== CPQ (Carboxypeptidase Q), Sus scrofa [A0A287BIP6] ==

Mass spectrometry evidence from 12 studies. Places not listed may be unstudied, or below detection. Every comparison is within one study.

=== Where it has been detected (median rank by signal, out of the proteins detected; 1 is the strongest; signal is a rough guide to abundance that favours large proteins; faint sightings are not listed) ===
pituitary gland | rank 270 of 6400 (1 study)
anterior pituitary cells | rank 990 of 6400 (1 study)
cerebrospinal fluid | rank 380 of 740 (1 study)
kidney | rank 1000 of 3300 (1 study)
endometrium | rank 1500 of 5100 (1 study)
stomach pylorus | rank 1300 of 3000 (1 study)
liver | rank 2200 of 5600 (1 study)
pancreatic ductal organoids | rank 2900 of 8300 (1 study)
granulosa cells | rank 2600 of 4300 (1 study)
pancreas | rank 3500 of 6900 (1 study)
lung | rank 2900 of 4600 (1 study)
cerebral cortex | rank 3100 of 4600 (1 study)
lung | rank 3700 of 6100 (1 study)